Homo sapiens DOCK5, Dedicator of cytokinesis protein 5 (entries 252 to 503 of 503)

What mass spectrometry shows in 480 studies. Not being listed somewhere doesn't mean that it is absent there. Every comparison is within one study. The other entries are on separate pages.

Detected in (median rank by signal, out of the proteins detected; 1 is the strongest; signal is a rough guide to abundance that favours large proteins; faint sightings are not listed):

- iPSC-derived macrophages | no. 4400 of 9100 (1 study)
- peripheral blood leukemia cells | no. 3500 of 5700 (2 studies, 3200 to 3700)
- dermal microvascular endothelial cells | no. 3700 of 6500 (1 study)
- pancreas | no. 3700 of 6300 (2 studies, 3200 to 4200)
- carotid atherosclerotic plaque | no. 3100 of 4400 (1 study)
- leukemic stem/progenitor cells | no. 4100 of 7800 (1 study)
- SCaBER cells | no. 3400 of 5400 (1 study)
- esophagus | no. 3600 of 6000 (1 study)
- A549-ACE2 cells (Homo sapiens with Severe acute respiratory syndrome-related coronavirus) | no. 3500 of 5700 (1 study)
- SK-OV-3 cells | no. 3300 of 4800 (1 study)
- Calu-3 cells | no. 4100 of 7400 (2 studies, 3400 to 4800)
- lung microvascular endothelial cells | no. 3200 of 4600 (1 study)
- N/TERT keratinocytes | no. 3200 of 4700 (1 study)
- Huh7 cells | no. 4000 of 7200 (5 studies, 3200 to 5600)
- PNT1A cells | no. 3500 of 5300 (1 study)
- jejunal enterocytes | no. 3700 of 6200 (1 study)
- MelJuSo cells | no. 3900 of 6700 (1 study)
- U2OS cells | no. 4200 of 7600 (7 studies, 1100 to 4600)
- MCF7 and T47D cells | no. 4100 of 7400 (1 study)
- induced pluripotent stem cells | no. 4100 of 7200 (3 studies, 4000 to 4500)
- PANC-1 cells | no. 4400 of 8200 (2 studies, 3500 to 5300)
- N/TERT-1 keratinocytes | no. 4100 of 6900 (1 study)
- SNU-387 cells | no. 3900 of 6300 (2 studies, 2700 to 5200)
- colon | no. 3700 of 5600 (2 studies, 2900 to 4500)
- brain | no. 3500 of 5100 (1 study)
- GSC456 glioblastoma stem cells | no. 4200 of 7000 (1 study)
- blastocyst | no. 3800 of 5800 (1 study)
- KCNR cells | no. 4700 of 8700 (1 study)
- astrocytes | no. 3700 of 5600 (1 study)
- U937 cells | no. 4100 of 6800 (2 studies, 3400 to 4900)
- jejunal enteroids | no. 4100 of 6700 (1 study)
- LNCaP cells | no. 4100 of 6600 (3 studies, 3900 to 6000)
- low-grade serous ovarian carcinoma cell lines | no. 3800 of 5500 (1 study)
- brain endothelial cells | no. 4700 of 8500 (1 study)
- MM6 cells | no. 3900 of 5900 (1 study)
- SKM-1 cells | no. 4000 of 6000 (1 study)
- EOL-1 cells | no. 3900 of 5900 (1 study)
- colorectal adenoma | no. 4100 of 6300 (2 studies, 3400 to 4700)
- HEK293 cells | no. 4600 of 8200 (9 studies, middle half 4400 to 5400)
- patient-derived tumoroids | no. 4200 of 6600 (1 study)
- luminal progenitor cells | no. 4000 of 5800 (1 study)
- liver metastasis | no. 4400 of 7000 (1 study)
- KYSE-270 cells | no. 4800 of 8300 (1 study)
- mobilized peripheral blood CD34+ cells | no. 4800 of 8300 (1 study)
- iPSC-derived endothelial cells | no. 4400 of 6700 (1 study)
- SW620 cells | no. 4400 of 6800 (1 study)
- SU.86.86 cells | no. 4800 of 7900 (1 study)
- myocardium | no. 4200 of 6000 (1 study)
- ovarian tumor | no. 4300 of 6400 (1 study)
- Mono-Mac-6 cells | no. 4200 of 6000 (1 study)
- Huh7 cells (Homo sapiens with MERS coronavirus) | no. 4500 of 6900 (1 study)
- IMR-90 cells | no. 4700 of 7500 (1 study)
- KG-1a cells | no. 4200 of 6000 (1 study)
- jejunal mucosa | no. 4300 of 6400 (1 study)
- Flp-In T-REx 293 cells | no. 5000 of 8300 (1 study)
- H1299 cells | no. 4700 of 7500 (2 studies, 4300 to 5100)
- breast tumor | no. 4500 of 6700 (1 study)
- HEK293T cells | no. 5000 of 8300 (4 studies, 4500 to 6200)
- BLM cells | no. 4800 of 7700 (1 study)
- gastric cancer cell lines | no. 4800 of 7500 (1 study)
- T-ALL cells | no. 4800 of 7500 (1 study)
- Flp-In 293 cells | no. 4800 of 7700 (1 study)
- Ewing sarcoma cells | no. 4800 of 7300 (1 study)
- kidney endothelial cells | no. 5100 of 8500 (1 study)
- embryonic stem cells | no. 5400 of 9300 (2 studies, 4300 to 6500)
- SK-MEL-147 cells | no. 5000 of 8000 (1 study)
- cardiac endothelial cells | no. 5100 of 8400 (1 study)
- iPSC-derived cardiomyocytes | no. 5300 of 8800 (2 studies, 3400 to 7200)
- lentoid bodies | no. 5300 of 8700 (1 study)
- Jurkat cells | no. 5100 of 8000 (2 studies, 4600 to 5600)
- lung endothelial cells | no. 5300 of 8500 (1 study)
- SW1463 cells | no. 5400 of 8600 (1 study)
- SEM cells | no. 5200 of 8100 (1 study)
- prostate cancer cells | no. 5400 of 8400 (2 studies, 4900 to 5800)
- blood outgrowth endothelial cells | no. 5400 of 8300 (1 study)
- aortic endothelial cells | no. 5500 of 8600 (1 study)
- induced neurons | no. 5200 of 7600 (1 study)
- MD55A3 cells | no. 5300 of 7700 (1 study)
- NCI-H1975 cells | no. 5400 of 7900 (1 study)
- SK-MEL-2 cells | no. 5400 of 8000 (1 study)
- MAST109 cells | no. 5700 of 8700 (1 study)
- colorectal tumor | no. 6200 of 10000 (1 study)
- T-REx-293 cells | no. 6200 of 8900 (1 study)

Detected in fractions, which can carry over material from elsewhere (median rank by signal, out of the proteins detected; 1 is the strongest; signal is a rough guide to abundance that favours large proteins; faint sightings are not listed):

- OVCAR-8 cells, cell surface | no. 58 of 1300 (1 study)
- fibroblasts, organelles (Homo sapiens with Murine respirovirus) | no. 270 of 6700 (1 study)
- fibroblasts, organelles | no. 290 of 6700 (1 study)
- brain white matter, myelin | no. 640 of 4600 (1 study)
- HCT116 cells, nucleus | no. 650 of 4700 (1 study)
- fibroblasts, nucleus | no. 970 of 6600 (1 study)
- fibroblasts, nucleus (Homo sapiens with Murine respirovirus) | no. 990 of 6600 (1 study)
- spinal cord, synaptoneurosomes | no. 980 of 5500 (1 study)
- fibroblasts, cytosol | no. 1100 of 6100 (1 study)
- fibroblasts, cytosol (Homo sapiens with Murine respirovirus) | no. 1100 of 5900 (1 study)
- retinal pigment epithelium, mitochondria-enriched fraction | no. 1200 of 4100 (1 study)
- iPSC-derived cardiac fibroblast matrix, decellularized extracellular matrix | no. 1400 of 5700 (1 study)
- engineered vascular tissue, ECM-enriched extract (guanidine) | no. 1800 of 7800 (1 study)
- cerebral cortex, synaptoneurosomes | no. 1600 of 5400 (1 study)
- engineered vascular tissue, soluble extract | no. 2400 of 8100 (1 study)

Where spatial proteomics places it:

- nucleus (UniProt gives cytoplasm and cell membrane) | U2OS cells, CFBE41o- cells
- cytosol, including cytoskeleton | HCC827 cells, NCI-H322 cells

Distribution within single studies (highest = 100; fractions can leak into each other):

- thyroid cancer cells 100, pleura cancer cell lines 91, kidney cancer cell lines 89, central nervous system cancer cell lines 81, down to bone cancer cell lines 26
- BT-549 cells 100, HCC1569 cells 83, SK-BR-3 cells 75, HCC1937 cells 74, down to HCC1187 cells 41
- foreskin fibroblasts 100, induced pluripotent stem cells 19, embryoid bodies 12
- foreskin fibroblasts 100, embryonic stem cells 38, embryoid bodies 37
- foreskin fibroblasts 100, embryoid bodies 41, embryonic stem cells 40
- OCI-AML5 cells 100, MOLM-13 cells 100, MM1 cells 78, ME-1 cells 67, down to Kasumi-1 cells 6
- A375 cells 100, RPMI-7951 cells 37, SH-4 cells 28, SK-MEL-3 cells 25, down to SK-MEL-1 cells 23
- TALL-104 cells 100, ALL-SIL cells 56, Kasumi-10 cells 42, CCRF-CEM cells 40, down to COG-LL-394h cells 4
- RPE1 cells 100, HCT116 cells 82, U2OS cells 55, HEK293T cells 19
- NCI-H2030 cells 100, BLM cells 44, SK-MEL-147 cells 41, LPS141 cells 40, down to A431 cells 18
- AsPC-1 cells 100, HPAC cells 55, SW1990 cells 47, Panc 10.05 cells 13, down to MIA PaCa-2 cells 1
- A549 cells 100, GAMG cells 26, U2OS cells 21, LNCaP cells 15, down to K562 cells 2
- fractions of MDA-MB-231 cells: blebbisomes 100, motile vesicles 75, small extracellular vesicles 55, large extracellular vesicles 35

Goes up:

- 22Rv1 prostate cancer cells vs benign RWPE-1 cells, both in MEM [human 22Rv1 prostate cancer cells vs human RWPE-1 benign prostate epithelial cells]: 1.5x (n=3)
- TYW2 knockout vs wild type [human A375 melanoma cells]: 1.7x (n=6)
- osteogenic induction for 14 days vs growth medium (day 0), mock control cells [human ASC/TERT1 adipose-derived mesenchymal stem cells carrying an empty vector]: 1.6x (n=3)
- osteogenic induction for 14 days vs growth medium (day 0), control shRNA cells [human ASC/TERT1 adipose-derived mesenchymal stem cells carrying a control shRNA vector]: 1.7x (n=3)
- SARS-CoV-2 infection (24 h) vs mock [human Calu-3 cells]: 1.4x (n=3)
- doxycycline-induced EWSR1-FLI1 knockdown vs untreated [human CHLA-10 Ewing sarcoma cells with doxycycline-inducible EWSR1-FLI1 shRNA]: 1.7x (n=3)
- FBL knockdown vs scrambled control, 48 h [cultured human cells]: 1.4x (n=3)
- FBL knockdown vs scrambled control, 96 h [cultured human cells]: 1.6x (n=3)
- ionizing radiation-induced senescence vs proliferating cells [human hTERT RPE-1 retinal pigment epithelial cells]: 1.9x (n=4)
- day 6 vs day 0 of neuronal differentiation [H9 human embryonic stem cells differentiating into induced neurons by NGN2 induction]: 1.3x (n=2)
- day 7 of neuronal induction vs undifferentiated iPSCs [human iPSC-derived cells carrying doxycycline-inducible NGN2, cultured feeder-free]: 2x (n=3)
- day 14 of neuronal induction vs undifferentiated iPSCs [human iPSC-derived cells carrying doxycycline-inducible NGN2, cultured feeder-free]: 2.5x (n=3)
- passage 0 vs day 17 of differentiation [human induced pluripotent stem cells differentiated into keratinocytes in culture]: 2.4x (n=5)
- day 14 of neuronal differentiation vs undifferentiated iPSCs [human KOLF2.1J iPSCs differentiated into neurons in culture]: 4.5x (n=5)
- day 21 of neuronal differentiation vs undifferentiated iPSCs [human KOLF2.1J iPSCs differentiated into neurons in culture]: 2.7x (n=5)
- chronic BRAF-inhibitor resistant vs parental, both DMSO-treated [human K029A melanoma cells]: 3.5x (n=3)
- long-term estrogen-deprived (LTED) vs parental, both serum-starved and unstimulated [human MCF7 breast cancer cells]: 1.6x (n=3)
- tamoxifen-resistant (TAMR) vs parental, both serum-starved and unstimulated [human MCF7 breast cancer cells]: 1.7x (n=3)
- long-term estrogen-deprived (LTED) cells in their own estrogen-free medium vs parental cells in normal medium [human MCF7 breast cancer cells]: 1.6x (n=3)
- tamoxifen-resistant (TAMR) cells with 4-hydroxytamoxifen vs parental cells in normal medium [human MCF7 breast cancer cells]: 1.6x (n=3)
- long-term estrogen deprivation vs parental regular medium [human MCF7 breast cancer cells]: 1.9x (n=3)
- palbociclib (7 days) vs DMSO, in serum-containing medium [human MDA-MB-231 breast cancer cells]: 1.5x (n=2)
- palbociclib (7 days) vs DMSO, serum-free medium for the last 24 h [human MDA-MB-231 breast cancer cells]: 1.4x (n=3)
- CAF-induced MDSC vs immature dendritic cells [monocyte-derived myeloid cells from healthy human blood donors]: 2.4x (n=3)
- day 59 duct-like organoids vs day 13 pancreatic progenitors [pancreatic cells differentiated in vitro from human embryonic stem cell line HUES8]: 1.9x (n=3)
- PC3 prostate cancer cells vs benign RWPE-1 cells, both in MEM [human PC3 prostate cancer cells vs human RWPE-1 benign prostate epithelial cells]: 3.5x (n=3)
- FT671 vs DMSO, undifferentiated [human SH-SY5Y neuroblastoma cells]: 2.7x (n=3)
- 500 nM decitabine vs untreated [human SKOV3-IP1 ovarian cancer cells]: 1.6x (n=3)
- acidic pH 6.4 vs pH 7.4, both in hypoxia [human SW1222 colorectal cancer cells]: 1.7x (n=3)
- PMA-differentiated M0 macrophages vs undifferentiated THP-1 monocytes [PMA-differentiated human THP-1 macrophages vs human THP-1 cells]: 1.6x (n=3)
- 2% DMSO vs N2B27 medium without DMSO [human naive pluripotent stem cells differentiated in 2D culture toward trophectoderm]: 1.5x

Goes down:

- HIV-1 and SARS-CoV-2 co-infection vs mock [primary human brain astrocytes cultured from healthy cortical tissue]: 1.3x (n=3)
- embryoid bodies vs iPSCs [embryoid bodies differentiated from human hi12 iPSCs vs human hi12 induced pluripotent stem cells]: 1.5x (n=3)
- invasive carcinoma vs FOXJ1-negative epithelium [laser-microdissected epithelial cells from human fallopian tube lesions and high-grade serous carcinoma]: 1.6x (n=6)
- DMAG-17 (3 days) vs untreated [proliferative early-passage human IMR90 lung fibroblasts]: 1.6x (n=3)
- iPSC 201B7 vs parental dermal fibroblasts [human induced pluripotent stem cells 201B7 vs human dermal fibroblasts HDF1388 in culture]: 3.9x (n=3)
- day 7 of differentiation vs day 0 iPSCs [human Ff-I01 iPSCs differentiated into hepatocyte-like cells in 2D culture]: 2x (n=3)
- squamous cell carcinoma vs adenocarcinoma [early-stage non-small cell lung cancer tumours]: 1.4x (n=32)
- large cell neuroendocrine carcinoma vs adenocarcinoma [early-stage non-small cell lung cancer tumours]: 1.4x (n=10)
- day 10 vs day 1 of differentiation, without IGF1 [primary human myotubes differentiated in culture from skeletal muscle myoblasts in serum-free medium]: 3.9x (n=4)
- day 10 vs day 1 of differentiation, with IGF1 [primary human myotubes differentiated in culture from skeletal muscle myoblasts in serum-free medium]: 2.2x (n=4)
- signet ring carcinoma cells vs non-cancerous epithelial cells [laser-microdissected cells from formalin-fixed prostate tissue of a patient with signet ring cell carcinoma]: 2.4x (n=3)
- day 8 vs day 0 of neuronal induction, 2D culture [human ReNcell neural stem cells differentiated into neurons]: 1.4x (n=2)
- day 18 vs day 0 of neuronal induction, 2D culture [human ReNcell neural stem cells differentiated into neurons]: 1.7x (n=2)
- rosiglitazone vs DMSO (8 days) [in vitro differentiated human SGBS adipocytes]: 1.6x (n=3)
- chronic vs acute stimulation at day 6 [in vitro stimulated primary human T cells]: 1.8x (n=3)
- chronic vs acute stimulation at day 8 [in vitro stimulated primary human T cells]: 1.7x (n=3)
- TBXT-inhibiting DARPin D4 vs control DARPin E3_5, both with non-targeting sgRNA [human UM-Chor1 chordoma cells expressing Cas9]: 1.7x (n=3)
- TBXT-inhibiting DARPin D4 vs control DARPin E3_5, both with IGFBP3 knockout [human UM-Chor1 chordoma cells expressing Cas9]: 1.8x (n=3)

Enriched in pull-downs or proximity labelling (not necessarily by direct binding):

- ppsHA pull-down vs biotin alone [pull-downs with NeutrAvidin beads from lysates of human bone marrow stromal cells]: quantified only in ppsHA (n=5)
- heparin pull-down vs biotin alone [pull-downs with NeutrAvidin beads from lysates of human bone marrow stromal cells]: quantified only in heparin (n=5)
- 3xFLAG-AMBRA1 pull-down vs 3xFLAG alone [anti-FLAG pull-downs from human BT-12 atypical teratoid rhabdoid tumor cells]: 2.4x (n=5)
- 3xFLAG-AMBRA1 pull-down vs 3xFLAG alone, both with pevonedistat [anti-FLAG pull-downs from human BT-12 atypical teratoid rhabdoid tumor cells]: 3x (n=5)
- APEX2-ILK induced vs not induced [streptavidin pull-downs of BN2-labeled proteins from human cells with doxycycline-inducible APEX2-ILK]: 2.1x (n=3)
- IQGAP3 promoter region 1 DNA pull-down vs control pull-down [biotinylated DNA pull-downs from nuclear extracts of human glioblastoma stem cells]: 6.4x (n=2)
- mEGFP-SEC22B pull-down vs mEGFP alone pull-down [GFP-Trap pull-downs from lentivirally transduced human HUVECs]: quantified only in SEC22B-GFP (n=3)

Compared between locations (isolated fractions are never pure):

- nucleus vs cytosol, resting cells [Homo sapiens CD4+ T cells]: 2.2x lower (n=3)
- membrane/organelle fraction vs cytosol, resting cells [Homo sapiens CD4+ T cells]: 2x lower (n=3)
- isolated cerebral vessels vs bulk cortical tissue [cortical brain tissue of healthy adult humans]: 4x lower (n=4)
- fibroblasts vs iPSCs [Homo sapiens]: 4.8x higher (n=3)
- foreskin fibroblasts vs H9 embryonic stem cells [Homo sapiens]: 2.6x higher (n=3)
- foreskin fibroblasts vs HS980 embryonic stem cells [Homo sapiens]: 2.5x higher (n=3)
- low-density vs normal-density neutrophils, both from G-CSF-treated donors [Homo sapiens]: 3.4x lower (n=6)
- white matter vs cortex in control brain [laser-microdissected formalin-fixed post-mortem human brain tissue]: quantified only in control white matter (n=3)

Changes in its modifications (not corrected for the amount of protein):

- S1656 phosphorylation (Q9H7D0): okadaic acid vs untreated [human retinal pigment epithelial cells]: 2.3x higher (n=3)
- S1671 phosphorylation (Q9H7D0): 10% serum (10 min) vs untreated [human DLD-1 cells]: 1.5x higher (n=4)
- S1671 phosphorylation (Q9H7D0): 10% serum (10 min) vs untreated [human HaCaT cells]: 1.9x higher (n=4)
- S1742 phosphorylation (Q9H7D0): CT45 siRNA vs control siRNA, untreated [human 59M ovarian cancer cells]: 1.9x lower (n=4)
- S1742 phosphorylation (Q9H7D0): CT45 siRNA vs control siRNA, carboplatin [human 59M ovarian cancer cells]: 2.2x lower (n=4)
- S1742 phosphorylation (Q9H7D0): 2 µM rosiglitazone vs solvent control [differentiated human SGBS adipocytes at day 12]: quantified only in solvent (n=4)
- S1742 phosphorylation (Q9H7D0): differentiated adipocytes (solvent) vs preadipocytes [differentiated human SGBS adipocytes at day 12 vs human SGBS preadipocytes]: 2.7x higher (n=4)
- S1756 phosphorylation (Q9H7D0): 10% serum (10 min) vs untreated [human BT-474 cells]: 5.8x higher (n=4)
- S1756 phosphorylation (Q9H7D0): 10% serum (10 min) vs untreated [human cardiac myocytes (HCM) in culture]: 3.1x higher (n=4)
- S1756 phosphorylation (Q9H7D0): 10% serum (10 min) vs untreated [human DLD-1 cells]: 20x higher (n=4)
- S1756 phosphorylation (Q9H7D0): 10% serum (10 min) vs untreated [human HaCaT cells]: 6.9x higher (n=4)
- S1756 phosphorylation (Q9H7D0): 10% serum (10 min) vs untreated [human MIA PaCa-2 cells]: 4.3x higher (n=4)
- S1756 phosphorylation (Q9H7D0): 10% serum (10 min) vs untreated [human ML-1 cells]: 5x higher (n=4)
- S1756 phosphorylation (Q9H7D0): USP7 inhibitor (2 h) vs untreated [human retinal pigment epithelial cells]: 1.5x higher (n=3)
- S1756 phosphorylation (Q9H7D0): USP7 inhibitor (4 h) vs untreated [human retinal pigment epithelial cells]: 1.3x higher (n=2)
- S1756 phosphorylation (Q9H7D0): kinase-dead DYRK1A(K188R)-SFB vs wild-type DYRK1A-SFB overexpression [human RPE-1 retinal pigment epithelial cells]: 1.6x higher (n=4)
- S1756 phosphorylation (Q9H7D0): SCF (8 min) vs untreated [human skin-derived mast cells cultured from skin]: quantified only in SCF 8 min (n=3)
- S1756 phosphorylation (Q9H7D0): LB-100 (4 µM, 12 h) vs untreated [human SW-480 colorectal adenocarcinoma cells]: 2.7x higher (n=4)
- S1756 phosphorylation (Q9H7D0): trametinib (1 µM, 2 h) vs DMSO [human WM239a melanoma cells stably expressing BRAF V600E]: 5x lower (n=4)
- S1766 phosphorylation (Q9H7D0): hypoxia and glucose deprivation vs normoxia and glucose-replete [human 5637 bladder cancer cells]: 1.8x higher (n=3)
- S1766 phosphorylation (Q9H7D0): CT45 siRNA vs control siRNA, untreated [human 59M ovarian cancer cells]: 1.5x lower (n=4)
- S1766 phosphorylation (Q9H7D0): CT45 siRNA vs control siRNA, carboplatin [human 59M ovarian cancer cells]: 1.7x lower (n=4)
- S1766 phosphorylation (Q9H7D0): Salmonella infection (30 min) vs uninfected [human HCT116 cells]: 1.7x higher (n=3)
- S1766 phosphorylation (Q9H7D0): Salmonella infection (2 h) vs uninfected [human HCT116 cells]: 1.8x higher (n=3)
- S1766 phosphorylation (Q9H7D0): monkeypox virus infection (24 h) vs mock [human foreskin fibroblast HFF-1 cells]: 2.2x lower (n=5)
- S1766 phosphorylation (Q9H7D0): 10% serum (10 min) vs untreated [human ML-1 cells]: 2x lower (n=4)
- S1766 phosphorylation (Q9H7D0): 2 µM rosiglitazone vs solvent control [differentiated human SGBS adipocytes at day 12]: 2.2x lower (n=4)
- S1781 phosphorylation (Q9H7D0): CT45 siRNA vs control siRNA, untreated [human 59M ovarian cancer cells]: 13x lower (n=4)
- S1781 phosphorylation (Q9H7D0): 10% serum (10 min) vs untreated [human cardiac myocytes (HCM) in culture]: 1.6x lower (n=4)
- S1781 phosphorylation (Q9H7D0): monkeypox virus infection (24 h) vs mock [human foreskin fibroblast HFF-1 cells]: 1.9x higher (n=5)
- S1789 phosphorylation (Q9H7D0): SARS-CoV-2 infection (24 h) vs mock [human A549-ACE2 cells]: 3.5x higher (n=3)
- S1789 phosphorylation (Q9H7D0): 10% serum (10 min) vs untreated [human cardiac myocytes (HCM) in culture]: 2.3x higher (n=4)
- S1789 phosphorylation (Q9H7D0): 10% serum (10 min) vs untreated [human DLD-1 cells]: 27x higher (n=4)
- S1789 phosphorylation (Q9H7D0): 10% serum (10 min) vs untreated [human HaCaT cells]: 28x higher (n=4)
- S1789 phosphorylation (Q9H7D0): 10% serum (10 min) vs untreated [human HepG2 cells]: 18x higher (n=4)
- S1789 phosphorylation (Q9H7D0): 10% serum (10 min) vs untreated [human ML-1 cells]: 2.4x higher (n=4)
- S1789 phosphorylation (Q9H7D0): 2 µM rosiglitazone vs solvent control [differentiated human SGBS adipocytes at day 12]: 2.2x lower (n=4)
- S1789 phosphorylation (Q9H7D0): trametinib (1 µM, 2 h) vs DMSO [human WM239a melanoma cells stably expressing BRAF V600E]: 2.8x lower (n=4)
- S1802 phosphorylation (Q9H7D0): CT45 siRNA vs control siRNA, untreated [human 59M ovarian cancer cells]: 2x lower (n=4)
- S1802 phosphorylation (Q9H7D0): CRP-XL (10 µg/ml, 5 min) vs resting [washed blood platelets from healthy adult volunteers]: 1.9x higher (n=5)
- S1802 phosphorylation (Q9H7D0): SCF (8 min) vs untreated [human skin-derived mast cells cultured from skin]: 2x higher (n=3)
- S1802 phosphorylation (Q9H7D0): SCF (8 min) vs untreated [human skin-derived mast cells cultured from foreskin tissue]: 2x higher (n=3)
- S1805 phosphorylation (Q9H7D0): 2 µM rosiglitazone vs solvent control [differentiated human SGBS adipocytes at day 12]: quantified only in solvent (n=4)
- S1834 phosphorylation (Q9H7D0): CRP-XL (10 µg/ml, 5 min) vs resting [washed blood platelets from healthy adult volunteers]: 2.2x higher (n=5)
- S1834 phosphorylation (Q9H7D0): 10% serum (10 min) vs untreated [human cardiac myocytes (HCM) in culture]: 1.8x higher (n=4)
- S1834 phosphorylation (Q9H7D0): monkeypox virus infection (24 h) vs mock [human foreskin fibroblast HFF-1 cells]: 1.6x lower (n=5)
- S1834 phosphorylation (Q9H7D0): cisplatin for 24 h vs untreated, V5-CT45 cells [human OVCAR5 ovarian cancer cells]: 1.8x lower (n=4)
- S1834 phosphorylation (Q9H7D0): brigatinib (2.5 µM, 1 h) vs untreated [human OVCAR-8 ovarian cancer cells]: 1.5x lower (n=3)
- S1834 phosphorylation (Q9H7D0): USP7 inhibitor (2 h) vs untreated [human retinal pigment epithelial cells]: 1.3x lower (n=3)
- S1834 phosphorylation (Q9H7D0): USP7 inhibitor (4 h) vs untreated [human retinal pigment epithelial cells]: 1.5x lower (n=2)
- S1834 phosphorylation (Q9H7D0): 2 µM rosiglitazone vs solvent control [differentiated human SGBS adipocytes at day 12]: 1.9x lower (n=4)
- S1834 phosphorylation (Q9H7D0): SCF (8 min) vs untreated [human skin-derived mast cells cultured from skin]: 4x higher (n=3)
- S1834 phosphorylation (Q9H7D0): SCF (30 min) vs untreated [human skin-derived mast cells cultured from skin]: 4.5x higher (n=3)
- S1834 phosphorylation (Q9H7D0): SCF (8 min) vs untreated [human skin-derived mast cells cultured from foreskin tissue]: 4x higher (n=3)
- S1834 phosphorylation (Q9H7D0): SCF (30 min) vs untreated [human skin-derived mast cells cultured from foreskin tissue]: 4.5x higher (n=3)
- S1834 phosphorylation (Q9H7D0): 10 µM ALGERNON (72 h) vs untreated [human U251 glioblastoma cells]: 1.8x higher (n=4)
- S1869 phosphorylation (Q9H7D0): CRP-XL (10 µg/ml, 5 min) vs resting [washed blood platelets from healthy adult volunteers]: 1.4x lower (n=5)
- S1869 phosphorylation (Q9H7D0): vvDD-IL2 vaccinia virus infection vs mock [human PANC-1 pancreatic carcinoma cells]: 2.1x higher (n=4)
- S365 phosphorylation (Q9H7D0): 10% serum (10 min) vs untreated [human cardiac myocytes (HCM) in culture]: 23x lower (n=4)
- T1794 phosphorylation (Q9H7D0): 10% serum (10 min) vs untreated [human BT-474 cells]: 7.9x higher (n=4)
- T1794 phosphorylation (Q9H7D0): 10% serum (10 min) vs untreated [human cardiac myocytes (HCM) in culture]: 3.1x higher (n=4)
- T1794 phosphorylation (Q9H7D0): 10% serum (10 min) vs untreated [human DLD-1 cells]: 27x higher (n=4)
- T1794 phosphorylation (Q9H7D0): 10% serum (10 min) vs untreated [human HaCaT cells]: 19x higher (n=4)
- T1794 phosphorylation (Q9H7D0): 10% serum (10 min) vs untreated [human HepG2 cells]: 18x higher (n=4)
- T1794 phosphorylation (Q9H7D0): monkeypox virus infection (24 h) vs mock [human foreskin fibroblast HFF-1 cells]: 2.1x higher (n=5)
- T1794 phosphorylation (Q9H7D0): overnight delay vs direct processing, both snap-frozen [mononuclear cells from acute myeloid leukemia patient blood, snap-frozen]: quantified only in overnight, snap-frozen (n=2)
- T1794 phosphorylation (Q9H7D0): 10% serum (10 min) vs untreated [human MIA PaCa-2 cells]: 4.4x higher (n=4)
- T1794 phosphorylation (Q9H7D0): 10% serum (10 min) vs untreated [human ML-1 cells]: 8.6x higher (n=4)
- T1800 phosphorylation (Q9H7D0): CRP-XL (10 µg/ml, 5 min) vs resting [washed blood platelets from healthy adult volunteers]: 1.8x higher (n=5)
- T1800 phosphorylation (Q9H7D0): 10% serum (10 min) vs untreated [human HaCaT cells]: 36x lower (n=4)
- T1808 phosphorylation (Q9H7D0): 2 µM rosiglitazone vs solvent control [differentiated human SGBS adipocytes at day 12]: 3.2x lower (n=4)
- T1808 phosphorylation (Q9H7D0): differentiated adipocytes (solvent) vs preadipocytes [differentiated human SGBS adipocytes at day 12 vs human SGBS preadipocytes]: quantified only in solvent (n=4)
- T1835 phosphorylation (Q9H7D0): 10% serum (10 min) vs untreated [human HaCaT cells]: 59x higher (n=4)
- T1835 phosphorylation (Q9H7D0): 10% serum (10 min) vs untreated [human HepG2 cells]: 2.4x higher (n=4)
- T1835 phosphorylation (Q9H7D0): cisplatin for 24 h vs untreated, V5 control cells [human OVCAR5 ovarian cancer cells]: quantified only in V5 untreated (n=4)